**SE (Serrate RNA effector molecule), Arabidopsis thaliana**

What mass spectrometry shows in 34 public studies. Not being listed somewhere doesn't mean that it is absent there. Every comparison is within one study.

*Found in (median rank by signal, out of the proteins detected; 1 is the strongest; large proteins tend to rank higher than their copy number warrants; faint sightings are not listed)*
cell suspension culture: #950 of 4800 (1 study)
mature pollen: #1100 of 3700 (1 study)
embryo: #800 of 1900 (1 study)
cultured cells: #1100 of 3500 (3 studies, 870 to 2200)
seedling: #2100 of 5200 (10 studies, middle half 1400 to 2600)
leaf: #2000 of 3600 (2 studies, 1900 to 2000)
seed: #3100 of 7800 (1 study)
whole plant: #2700 of 5600 (4 studies, 1400 to 4000)
root: #2900 of 6200 (4 studies, 2000 to 3800)
shoot: #2500 of 4400 (3 studies, 2300 to 3900)

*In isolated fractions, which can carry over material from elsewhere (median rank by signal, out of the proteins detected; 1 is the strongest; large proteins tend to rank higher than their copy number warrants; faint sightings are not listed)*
cultured cells, clathrin-coated vesicles: #700 of 3400 (1 study)
cell suspension culture, soluble fraction: #1000 of 6000 (1 study)

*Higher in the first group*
leaves of 28-day-old Arabidopsis thaliana plants | pNHP1 line vs wild type | 3.4-fold (n=3)
leaves of 28-day-old Arabidopsis thaliana plants | pNHP2 line vs wild type | 3-fold (n=3)

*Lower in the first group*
Arabidopsis thaliana Col-0 plants | nitrogen starvation vs control with nitrogen | 2-fold (n=4)
Arabidopsis thaliana plants | nitrogen starvation vs control with nitrogen, in atg5 knockout | 1.8-fold (n=4)
Arabidopsis thaliana plants | nitrogen starvation vs control with nitrogen, in atg7 knockout | 2.4-fold (n=4)
Arabidopsis thaliana plants | nitrogen starvation vs control with nitrogen, in atg8 nine-gene mutant | 2.5-fold (n=4)

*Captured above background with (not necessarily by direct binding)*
formaldehyde-crosslinked seedlings of Arabidopsis thaliana, snRNA pull-downs with biotinylated antisense oligonucleotides | U1 snRNA pull-down vs lacZ control oligonucleotide | quantified only in U1 snRNA (n=3)
anti-GFP pull-downs from Arabidopsis thaliana seedlings | GFP-AGO1 pull-down vs Col-0 (no GFP) control pull-down, both after 1 h at 37°C | 9.6-fold (n=4)
AtGRP7 RNA-bait pull-downs from nuclear protein extract of Arabidopsis thaliana seedlings vs empty-bead pull-downs from nuclear protein extract of Arabidopsis thaliana seedlings | AtGRP7 RNA bait pull-down vs empty beads | 3-fold (n=4)
streptavidin pull-downs from 10-day-old Arabidopsis thaliana seedlings | ACINUS-TurboID vs TurboID-YFP control | 10-fold (n=3)
streptavidin pull-downs from 10-day-old Arabidopsis thaliana seedlings | ACINUSΔRSB-TurboID vs TurboID-YFP control | 2.5-fold (n=3)
streptavidin pull-downs from 10-day-old Arabidopsis thaliana seedlings | PININ-TurboID vs TurboID-YFP control | 5.9-fold (n=3)
streptavidin pull-downs from 10-day-old Arabidopsis thaliana seedlings | SR45-TurboID vs TurboID-YFP control | 13-fold (n=3)
streptavidin pull-downs from biotin-treated Arabidopsis thaliana seedlings expressing TurboID fusions | RSB-TurboID pull-down vs YFP-TurboID control | 8.9-fold (n=3)